Protein content of blood neutrophil cytosol from healthy human donors [1-223 of 446]

Neutrophils were isolated from the blood of healthy adults, and their cytosolic fraction was analysed by label-free shotgun proteomics with spectral counting. These donors serve as the baseline in a study of how neutrophils are reprogrammed in severe COVID-19. In mature neutrophils, which do not divide, PCNA sits in the cytosol and acts as a scaffold for proteins that control survival, NADPH oxidase activity and metabolism.

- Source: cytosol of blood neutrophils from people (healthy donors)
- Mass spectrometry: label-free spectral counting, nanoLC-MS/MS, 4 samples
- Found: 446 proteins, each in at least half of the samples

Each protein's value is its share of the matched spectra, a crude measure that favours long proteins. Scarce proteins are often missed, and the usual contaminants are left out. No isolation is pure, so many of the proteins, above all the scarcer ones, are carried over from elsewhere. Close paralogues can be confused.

1. ACTB Actin, cytoplasmic 1 [P60709] [6.5%, annotated in: cytoplasm and cytoskeleton]
2. MYH9 Myosin-9 [P35579] [3.9%, annotated in: cytoplasm and cytoskeleton]
3. TKT Transketolase [P29401] [3.1%]
4. S100A9 Protein S100-A9 [P06702] [2.9%, annotated in: secreted and cytoplasm]
5. PKM Pyruvate kinase PKM [P14618] [2.4%, annotated in: cytoplasm and nucleus]
6. GAPDH Glyceraldehyde-3-phosphate dehydrogenase [P04406] [2.2%, annotated in: cytoplasm and cytosol]
7. LTF Lactotransferrin [P02788] [2%, annotated in: secreted and cytoplasmic granule]
8. ENO1 Alpha-enolase [P06733] [1.9%, annotated in: cytoplasm and cell membrane]
9. ANXA1 Annexin A1 [P04083] [1.9%, annotated in: nucleus and cytoplasm]
10. GSN Gelsolin [P06396] [1.8%, annotated in: cytoplasm and cytoskeleton]
11. PGK1 Phosphoglycerate kinase 1 [P00558] [1.8%, annotated in: cytoplasm and cytosol]
12. ALDOA Fructose-bisphosphate aldolase A [P04075] [1.7%, annotated in: cytoplasm and myofibril]
13. CFL1 Cofilin-1 [P23528] [1.6%, annotated in: nucleus and cytoplasm]
14. LCP1 Plastin-2 [P13796] [1.5%, annotated in: cytoplasm and cytoskeleton]
15. VIM Vimentin [P08670] [1.5%, annotated in: cytoplasm and cytoskeleton]
16. ANXA3 Annexin A3 [P12429] [1.4%]
17. ACTN1 Alpha-actinin-1 [P12814] [1.3%, annotated in: cytoplasm and cytoskeleton]
18. TALDO1 Transaldolase [P37837] [1.3%, annotated in: nucleus and cytoplasm]
19. TLN1 Talin-1 [Q9Y490] [1.3%, annotated in: cell projection and ruffle membrane]
20. CAP1 Adenylyl cyclase-associated protein 1 [Q01518] [1.3%, annotated in: cell membrane]
21. CAT Catalase [P04040] [1.2%, annotated in: peroxisome]
22. GPI Glucose-6-phosphate isomerase [P06744] [1.2%, annotated in: cytoplasm and secreted]
23. HSPA1A/HSPA1B Heat shock 70 kDa protein 1A [P0DMV8] [1.1%, annotated in: cytoplasm and nucleus]
24. PGD 6-phosphogluconate dehydrogenase, decarboxylating [P52209] [1%, annotated in: cytoplasm]
25. PFN1 Profilin-1 [P07737] [1%, annotated in: cytoplasm and cytoskeleton]
26. S100A8 Protein S100-A8 [P05109] [1%, annotated in: secreted and cytoplasm]
27. CORO1A Coronin-1A [P31146] [1%, annotated in: cytoplasm and cytoskeleton]
28. MSN Moesin [P26038] [0.99%, annotated in: cell membrane and cytoplasm]
29. PPIA Peptidyl-prolyl cis-trans isomerase A [P62937] [0.98%, annotated in: cytoplasm and secreted]
30. YWHAZ 14-3-3 protein zeta/delta [P63104] [0.94%, annotated in: cytoplasm and melanosome]
31. G6PD Glucose-6-phosphate 1-dehydrogenase [P11413] [0.92%, annotated in: cytoplasm and cytosol]
32. ARHGDIB Rho GDP-dissociation inhibitor 2 [P52566] [0.82%, annotated in: cytoplasm and cytosol]
33. SERPINB1 Leukocyte elastase inhibitor [P30740] [0.75%, annotated in: secreted and cytoplasm]
34. ANXA6 Annexin A6 [P08133] [0.72%, annotated in: cytoplasm and melanosome]
35. FLNA Filamin-A [P21333] [0.68%, annotated in: cytoplasm and cell cortex]
36. LTA4H Leukotriene A-4 hydrolase [P09960] [0.67%, annotated in: cytoplasm]
37. PYGL Glycogen phosphorylase, liver form [P06737] [0.66%, annotated in: cytoplasm and cytosol]
38. WDR1 WD repeat-containing protein 1 [O75083] [0.62%, annotated in: cytoplasm and cytoskeleton]
39. MYL6 Myosin light polypeptide 6 [P60660] [0.62%]
40. HSPA8 Heat shock cognate 71 kDa protein [P11142] [0.56%, annotated in: cytoplasm and melanosome]
41. TUBB Tubulin beta chain [P07437] [0.55%, annotated in: cytoplasm and cytoskeleton]
42. HK3 Hexokinase-3 [P52790] [0.54%]
43. H2BC4 Histone H2B type 1-C/E/F/G/I [P62807] [0.53%, found in 3 of 4, annotated in: nucleus and chromosome]
44. H4C1 Histone H4 [P62805] [0.53%, annotated in: nucleus and chromosome]
45. CDA Cytidine deaminase [P32320] [0.52%]
46. TPM3 Tropomyosin alpha-3 chain [P06753] [0.51%, annotated in: cytoplasm and cytoskeleton]
47. RAC2 Ras-related C3 botulinum toxin substrate 2 [P15153] [0.51%, annotated in: cytoplasm]
48. CAPG Macrophage-capping protein [P40121] [0.5%, annotated in: nucleus and cytoplasm]
49. YWHAB 14-3-3 protein beta/alpha [P31946] [0.47%, annotated in: cytoplasm and melanosome]
50. VCL Vinculin [P18206] [0.45%, annotated in: cell membrane and cell junction]
51. H1-5 Histone H1.5 [P16401] [0.44%, annotated in: nucleus and chromosome]
52. GDI2 Rab GDP dissociation inhibitor beta [P50395] [0.43%, annotated in: cytoplasm and membrane]
53. LDHA L-lactate dehydrogenase A chain [P00338] [0.42%, annotated in: cytoplasm]
54. PGAM1 Phosphoglycerate mutase 1 [P18669] [0.42%]
55. CAPZA1 F-actin-capping protein subunit alpha-1 [P52907] [0.39%, annotated in: cytoplasm and cytoskeleton]
56. HSP90AA1 Heat shock protein HSP 90-alpha [P07900] [0.39%, annotated in: nucleus and cytoplasm]
57. P4HB Protein disulfide-isomerase [P07237] [0.38%, annotated in: endoplasmic reticulum and melanosome]
58. DBNL Drebrin-like protein [Q9UJU6] [0.37%, annotated in: cytoplasm and cytoskeleton]
59. ACTR3 Actin-related protein 3 [P61158] [0.37%, annotated in: cytoplasm and cytoskeleton]
60. MMP9 Matrix metalloproteinase-9 [P14780] [0.37%, annotated in: secreted and extracellular space]
61. H1-4 Histone H1.4 [P10412] [0.36%, annotated in: nucleus and chromosome]
62. VASP Vasodilator-stimulated phosphoprotein [P50552] [0.34%, annotated in: cytoplasm and cytoskeleton]
63. GSTP1 Glutathione S-transferase P [P09211] [0.34%, annotated in: cytoplasm and mitochondrion]
64. ARPC1B Actin-related protein 2/3 complex subunit 1B [O15143] [0.34%, annotated in: cytoplasm and cytoskeleton]
65. CAPZB F-actin-capping protein subunit beta [P47756] [0.33%, annotated in: cytoplasm and cytoskeleton]
66. ZYX Zyxin [Q15942] [0.31%, annotated in: cytoplasm and cytoskeleton]
67. MYO1F Unconventional myosin-If [O00160] [0.31%]
68. CLIC1 Chloride intracellular channel protein 1 [O00299] [0.31%, annotated in: nucleus and cytoplasm]
69. MPO Myeloperoxidase [P05164] [0.3%, annotated in: lysosome]
70. COTL1 Coactosin-like protein [Q14019] [0.29%, annotated in: cytoplasm and cytoskeleton]
71. RNH1 Ribonuclease inhibitor [P13489] [0.29%, annotated in: cytoplasm and nucleus]
72. CYRIB CYFIP-related Rac1 interactor B [Q9NUQ9] [0.27%, annotated in: membrane and mitochondrion]
73. TUBA1A/TUBA1B/TUBA1C Tubulin alpha-1A chain [Q71U36] [0.26%, annotated in: cytoplasm and cytoskeleton]
74. GMFG Glia maturation factor gamma [O60234] [0.25%]
75. HNRNPA2B1 Heterogeneous nuclear ribonucleoproteins A2/B1 [P22626] [0.25%, annotated in: nucleus and nucleoplasm]
76. ACTR2 Actin-related protein 2 [P61160] [0.25%, annotated in: cytoplasm and cytoskeleton]
77. ARHGDIA Rho GDP-dissociation inhibitor 1 [P52565] [0.24%, annotated in: cytoplasm]
78. ARG1 Arginase-1 [P05089] [0.24%, annotated in: cytoplasm and cytoplasmic granule]
79. GC Vitamin D-binding protein [P02774] [0.23%, annotated in: secreted]
80. LSP1 Lymphocyte-specific protein 1 [P33241] [0.23%, annotated in: cell membrane]
81. NCF1 Neutrophil cytosol factor 1 [P14598] [0.23%, annotated in: cytoplasm and cytosol]
82. ACTN4 Alpha-actinin-4 [O43707] [0.23%, annotated in: nucleus and cytoplasm]
83. SH3BGRL3 SH3 domain-binding glutamic acid-rich-like protein 3 [Q9H299] [0.22%, annotated in: cytoplasm and cytosol]
84. UBA1 Ubiquitin-like modifier-activating enzyme 1 [P22314] [0.22%, annotated in: cytoplasm and mitochondrion]
85. VCP Transitional endoplasmic reticulum ATPase [P55072] [0.21%, annotated in: cytoplasm and cytosol]
86. RHOA Transforming protein RhoA [P61586] [0.21%, annotated in: cell membrane and cytoplasm]
87. IQGAP1 Ras GTPase-activating-like protein IQGAP1 [P46940] [0.21%, annotated in: cell membrane and nucleus]
88. TAGLN2 Transgelin-2 [P37802] [0.21%]
89. AFP Alpha-fetoprotein [P02771] [0.21%, found in 3 of 4, annotated in: secreted]
90. LCN2 Neutrophil gelatinase-associated lipocalin [P80188] [0.2%, annotated in: secreted and cytoplasmic granule lumen]
91. NAMPT Nicotinamide phosphoribosyltransferase [P43490] [0.2%, annotated in: nucleus and cytoplasm]
92. PARK7 Parkinson disease protein 7 [Q99497] [0.2%, annotated in: cell membrane and cytoplasm]
93. DEFA1/DEFA3 Neutrophil defensin 1 [P59665] [0.19%, annotated in: secreted]
94. HP Haptoglobin [P00738] [0.19%, annotated in: secreted]
95. S100A11 Protein S100-A11 [P31949] [0.19%, annotated in: cytoplasm and nucleus]
96. CAMP Cathelicidin antimicrobial peptide [P49913] [0.19%, annotated in: secreted and vesicle]
97. PTMA Prothymosin alpha [P06454] [0.19%, annotated in: nucleus]
98. LDHB L-lactate dehydrogenase B chain [P07195] [0.19%, annotated in: cytoplasm and mitochondrion]
99. OSTF1 Osteoclast-stimulating factor 1 [Q92882] [0.18%, annotated in: cytoplasm]
100. UBA52/RPS27A/UBB/… Ubiquitin-ribosomal protein eL40 fusion protein [P62987] [0.18%, annotated in: cytoplasm and nucleus]
101. S100A4 Protein S100-A4 [P26447] [0.17%, annotated in: secreted and nucleus]
102. ARPC5 Actin-related protein 2/3 complex subunit 5 [O15511] [0.17%, annotated in: cytoplasm and cytoskeleton]
103. MYL12A/MYL12B Myosin regulatory light chain 12A [P19105] [0.17%]
104. EFHD2 EF-hand domain-containing protein D2 [Q96C19] [0.17%, annotated in: membrane raft]
105. PDIA3 Protein disulfide-isomerase A3 [P30101] [0.17%, annotated in: endoplasmic reticulum and melanosome]
106. ADSS2 Adenylosuccinate synthetase isozyme 2 [P30520] [0.16%, annotated in: cytoplasm and mitochondrion]
107. ANXA5 Annexin A5 [P08758] [0.16%]
108. PCBP1 Poly(rC)-binding protein 1 [Q15365] [0.16%, annotated in: nucleus and cytoplasm]
109. H2BC9/H2BC18 Histone H2B type 1-H [Q93079] [0.16%, annotated in: nucleus and chromosome]
110. HSPA5 Endoplasmic reticulum chaperone BiP [P11021] [0.16%, annotated in: endoplasmic reticulum and melanosome]
111. PNP Purine nucleoside phosphorylase [P00491] [0.16%, annotated in: cytoplasm]
112. HCLS1 Hematopoietic lineage cell-specific protein [P14317] [0.16%, annotated in: membrane and cytoplasm]
113. PLIN3 Perilipin-3 [O60664] [0.15%, annotated in: lipid droplet and endosome membrane]
114. ITGB2 Integrin beta-2 [P05107] [0.15%, annotated in: cell membrane and membrane raft]
115. GCA Grancalcin [P28676] [0.15%, annotated in: cytoplasm and cytoplasmic granule membrane]
116. ARPC3 Actin-related protein 2/3 complex subunit 3 [O15145] [0.14%, annotated in: cytoplasm and cytoskeleton]
117. BIN2 Bridging integrator 2 [Q9UBW5] [0.14%, annotated in: cytoplasm and cell projection]
118. ALDOC Fructose-bisphosphate aldolase C [P09972] [0.14%]
119. LASP1 LIM and SH3 domain protein 1 [Q14847] [0.14%, annotated in: cytoplasm and cell cortex]
120. GBE1 1,4-alpha-glucan-branching enzyme [Q04446] [0.14%]
121. S100P Protein S100-P [P25815] [0.13%, annotated in: nucleus and cytoplasm]
122. SERPINB10 Serpin B10 [P48595] [0.13%, annotated in: nucleus and cytoplasm]
123. YWHAH 14-3-3 protein eta [Q04917] [0.12%]
124. PGM1 Phosphoglucomutase-1 [P36871] [0.12%, annotated in: cytoplasm]
125. CORO1C Coronin-1C [Q9ULV4] [0.12%, annotated in: cell membrane and cell projection]
126. CPNE3 Copine-3 [O75131] [0.12%, annotated in: nucleus and cytoplasm]
127. STMN1 Stathmin [P16949] [0.12%, annotated in: cytoplasm and cytoskeleton]
128. TF Serotransferrin [P02787] [0.12%, found in 3 of 4, annotated in: secreted]
129. ANXA4 Annexin A4 [P09525] [0.11%, annotated in: zymogen granule membrane]
130. AHCY Adenosylhomocysteinase [P23526] [0.11%, annotated in: cytoplasm and melanosome]
131. MDH1 Malate dehydrogenase, cytoplasmic [P40925] [0.11%, annotated in: cytoplasm and cytosol]
132. GANAB Neutral alpha-glucosidase AB [Q14697] [0.11%, annotated in: endoplasmic reticulum and Golgi]
133. GSR Glutathione reductase, mitochondrial [P00390] [0.11%, annotated in: mitochondrion and cytoplasm]
134. PRDX5 Peroxiredoxin-5, mitochondrial [P30044] [0.1%, annotated in: mitochondrion and cytoplasm]
135. ANXA11 Annexin A11 [P50995] [0.1%, annotated in: cytoplasm and melanosome]
136. H1-2 Histone H1.2 [P16403] [0.1%, annotated in: nucleus and chromosome]
137. WARS1 Tryptophan--tRNA ligase, cytoplasmic [P23381] [0.1%, found in 3 of 4, annotated in: cytoplasm]
138. HMGN2 Non-histone chromosomal protein HMG-17 [P05204] [0.099%, annotated in: nucleus and cytoplasm]
139. H3C1/H3C15/H3-3A Histone H3.1 [P68431] [0.098%, found in 2 of 4, annotated in: nucleus and chromosome]
140. H2AC7/H2AC12/H2AC14/… Histone H2A type 1-D [P20671] [0.096%, found in 3 of 4, annotated in: nucleus and chromosome]
141. PGLYRP1 Peptidoglycan recognition protein 1 [O75594] [0.096%, annotated in: secreted and cytoplasmic granule]
142. CDC42 Cell division control protein 42 homolog [P60953] [0.095%, annotated in: cell membrane and cytoplasm]
143. TPI1 Triosephosphate isomerase [P60174] [0.093%, annotated in: cytoplasm]
144. HNRNPA1 Heterogeneous nuclear ribonucleoprotein A1 [P09651] [0.093%, annotated in: nucleus and cytoplasm]
145. ELANE Neutrophil elastase [P08246] [0.093%, annotated in: cytoplasmic vesicle and phagosome]
146. CNN2 Calponin-2 [Q99439] [0.092%, found in 3 of 4]
147. LRRFIP1 Leucine-rich repeat flightless-interacting protein 1 [Q32MZ4] [0.091%, annotated in: nucleus and cytoplasm]
148. GNAI2 Guanine nucleotide-binding protein G(i) subunit alpha-2 [P04899] [0.091%, annotated in: cytoplasm and cytoskeleton]
149. TXN Thioredoxin [P10599] [0.09%, annotated in: nucleus and cytoplasm]
150. NAPRT Nicotinate phosphoribosyltransferase [Q6XQN6] [0.089%, annotated in: cytoplasm and cytosol]
151. ALOX5 Polyunsaturated fatty acid 5-lipoxygenase [P09917] [0.089%, annotated in: cytoplasm and nucleus]
152. MNDA Myeloid cell nuclear differentiation antigen [P41218] [0.089%, found in 3 of 4, annotated in: nucleus and cytoplasm]
153. A2M Alpha-2-macroglobulin [P01023] [0.089%, found in 3 of 4, annotated in: secreted]
154. ITIH2 Inter-alpha-trypsin inhibitor heavy chain H2 [P19823] [0.089%, annotated in: secreted]
155. AZU1 Azurocidin [P20160] [0.089%, found in 3 of 4, annotated in: cytoplasmic granule membrane]
156. EEF2 Elongation factor 2 [P13639] [0.089%, annotated in: cytoplasm and nucleus]
157. LYZ Lysozyme C [P61626] [0.085%, annotated in: secreted]
158. PRDX6 Peroxiredoxin-6 [P30041] [0.084%, annotated in: cytoplasm and lysosome]
159. YWHAE 14-3-3 protein epsilon [P62258] [0.083%, annotated in: nucleus and cytoplasm]
160. NCF2 Neutrophil cytosol factor 2 [P19878] [0.083%, annotated in: cytoplasm]
161. HSP90AB1 Heat shock protein HSP 90-beta [P08238] [0.083%, annotated in: cytoplasm and melanosome]
162. TUBB4B Tubulin beta-4B chain [P68371] [0.082%, annotated in: cytoplasm and cytoskeleton]
163. CCT8 T-complex protein 1 subunit theta [P50990] [0.079%, annotated in: cytoplasm and cytoskeleton]
164. PRKCD Protein kinase C delta type [Q05655] [0.079%, annotated in: cytoplasm and perinuclear region]
165. TYMP Thymidine phosphorylase [P19971] [0.079%]
166. ATP6V1A V-type proton ATPase catalytic subunit A [P38606] [0.078%, annotated in: cytoplasm and cytosol]
167. ATP6V1B2 V-type proton ATPase subunit B, brain isoform [P21281] [0.076%, found in 3 of 4, annotated in: apical cell membrane and melanosome]
168. PFKL ATP-dependent 6-phosphofructokinase, liver type [P17858] [0.076%, annotated in: cytoplasm]
169. CAPZA2 F-actin-capping protein subunit alpha-2 [P47755] [0.075%]
170. PSMA1 Proteasome subunit alpha type-1 [P25786] [0.075%, annotated in: cytoplasm and nucleus]
171. ACTG1 Actin, cytoplasmic 2 [P63261] [0.075%, annotated in: cytoplasm and cytoskeleton]
172. ACLY ATP-citrate synthase [P53396] [0.073%, annotated in: cytoplasm and cytosol]
173. FERMT3 Fermitin family homolog 3 [Q86UX7] [0.073%, found in 3 of 4, annotated in: cell projection and podosome]
174. EPX Eosinophil peroxidase [P11678] [0.073%, found in 2 of 4, annotated in: cytoplasmic granule]
175. ERP29 Endoplasmic reticulum resident protein 29 [P30040] [0.073%, annotated in: endoplasmic reticulum and melanosome]
176. TBCA Tubulin-specific chaperone A [O75347] [0.072%, annotated in: cytoplasm and cytoskeleton]
177. CORO7 Coronin-7 [P57737] [0.071%, annotated in: Golgi and cytoplasmic vesicle]
178. PLS1 Plastin-1 [Q14651] [0.069%, annotated in: cytoplasm and cell projection]
179. GSTO1 Glutathione S-transferase omega-1 [P78417] [0.068%, annotated in: cytoplasm and cytosol]
180. PDXK Pyridoxal kinase [O00764] [0.068%, annotated in: cytoplasm and cytosol]
181. IDH1 Isocitrate dehydrogenase [NADP] cytoplasmic [O75874] [0.068%, annotated in: cytoplasm and cytosol]
182. PXN Paxillin [P49023] [0.068%, annotated in: cytoplasm and cytoskeleton]
183. TWF2 Twinfilin-2 [Q6IBS0] [0.068%, found in 3 of 4, annotated in: cytoplasm and cytoskeleton]
184. EIF4A1 Eukaryotic initiation factor 4A-I [P60842] [0.068%, annotated in: cytoplasm and perinuclear region]
185. EEF1A1/EEF1A2/EEF1A1P5 Elongation factor 1-alpha 1 [P68104] [0.068%, annotated in: cytoplasm and nucleus]
186. CLTC Clathrin heavy chain 1 [Q00610] [0.067%, annotated in: cytoplasmic vesicle membrane and membrane]
187. BASP1 Brain acid soluble protein 1 [P80723] [0.067%, annotated in: cell membrane and cell projection]
188. PAK2 Serine/threonine-protein kinase PAK 2 [Q13177] [0.067%, annotated in: cytoplasm and nucleus]
189. TMOD3 Tropomodulin-3 [Q9NYL9] [0.066%, annotated in: cytoplasm and cytoskeleton]
190. FBP1 Fructose-1,6-bisphosphatase 1 [P09467] [0.065%]
191. NCF4 Neutrophil cytosol factor 4 [Q15080] [0.065%, annotated in: cytoplasm and cytosol]
192. MAPRE1 Microtubule-associated protein RP/EB family member 1 [Q15691] [0.065%, annotated in: cytoplasm and cytoskeleton]
193. RTN3 Reticulon-3 [O95197] [0.064%, found in 3 of 4, annotated in: endoplasmic reticulum and Golgi]
194. APOBR Apolipoprotein B receptor [Q0VD83] [0.064%, annotated in: cell membrane]
195. YWHAG 14-3-3 protein gamma [P61981] [0.064%, annotated in: cytoplasm and cytosol]
196. ARPC4 Actin-related protein 2/3 complex subunit 4 [P59998] [0.064%, annotated in: cytoplasm and cytoskeleton]
197. HSPD1 60 kDa heat shock protein, mitochondrial [P10809] [0.064%, annotated in: mitochondrion]
198. PSMD2 26S proteasome non-ATPase regulatory subunit 2 [Q13200] [0.063%]
199. RCSD1 CapZ-interacting protein [Q6JBY9] [0.062%]
200. MVP Major vault protein [Q14764] [0.061%, found in 3 of 4, annotated in: cytoplasm and nucleus]
201. ATP6V1G1 V-type proton ATPase subunit G 1 [O75348] [0.057%, found in 3 of 4, annotated in: apical cell membrane]
202. RAN GTP-binding nuclear protein Ran [P62826] [0.055%, annotated in: nucleus and cytoplasm]
203. GDI1 Rab GDP dissociation inhibitor alpha [P31150] [0.055%, annotated in: cytoplasm and Golgi]
204. PDCD6IP Programmed cell death 6-interacting protein [Q8WUM4] [0.055%, found in 3 of 4, annotated in: cytoplasm and cytosol]
205. STIP1 Stress-induced-phosphoprotein 1 [P31948] [0.054%, annotated in: cytoplasm and nucleus]
206. BID BH3-interacting domain death agonist [P55957] [0.053%, annotated in: cytoplasm and mitochondrion]
207. STK4 Serine/threonine-protein kinase 4 [Q13043] [0.053%, annotated in: cytoplasm and nucleus]
208. TES Testin [Q9UGI8] [0.052%, found in 3 of 4, annotated in: cytoplasm and cell junction]
209. MIF Macrophage migration inhibitory factor [P14174] [0.052%, annotated in: secreted and cytoplasm]
210. VAT1 Synaptic vesicle membrane protein VAT-1 homolog [Q99536] [0.052%, annotated in: cytoplasm and mitochondrion]
211. PPP2R1A Serine/threonine-protein phosphatase 2A 65 kDa regulatory subunit A alpha isoform [P30153] [0.05%, found in 3 of 4, annotated in: cytoplasm and nucleus]
212. YWHAQ 14-3-3 protein theta [P27348] [0.049%, found in 3 of 4, annotated in: cytoplasm]
213. ITGAM Integrin alpha-M [P11215] [0.049%, annotated in: cell membrane and membrane raft]
214. NAGK N-acetyl-D-glucosamine kinase [Q9UJ70] [0.048%, found in 3 of 4]
215. PYCARD Apoptosis-associated speck-like protein containing a CARD [Q9ULZ3] [0.048%, annotated in: cytoplasm and inflammasome]
216. APEH Acylamino-acid-releasing enzyme [P13798] [0.048%, found in 3 of 4, annotated in: cytoplasm]
217. CDC37 Hsp90 co-chaperone Cdc37 [Q16543] [0.047%, found in 3 of 4, annotated in: cytoplasm]
218. PGM2 Phosphopentomutase [Q96G03] [0.047%, found in 3 of 4, annotated in: cytoplasm and cytosol]
219. CTSG Cathepsin G [P08311] [0.047%, annotated in: cell membrane and cytoplasmic granule]
220. BPI Bactericidal permeability-increasing protein [P17213] [0.045%, annotated in: secreted and cytoplasmic granule membrane]
221. AKR1A1 Aldo-keto reductase family 1 member A1 [P14550] [0.045%, annotated in: cytoplasm and cytosol]
222. PLCG2 1-phosphatidylinositol 4,5-bisphosphate phosphodiesterase gamma-2 [P16885] [0.044%, annotated in: membrane raft]
223. UBE2N/UBE2NL Ubiquitin-conjugating enzyme E2 N [P61088] [0.042%, annotated in: nucleus and cytoplasm]

Actin, non-muscle myosin, gelsolin, cofilin and other cytoskeletal regulators lead the list, alongside glycolytic and pentose-phosphate enzymes such as transketolase, G6PD and PGD. Together these fit the motile, glycolysis-dependent neutrophil, and the granule and alarmin proteins S100A8/A9 and lactotransferrin are also prominent. Values are each protein's share of all spectra in the sample, not absolute amounts.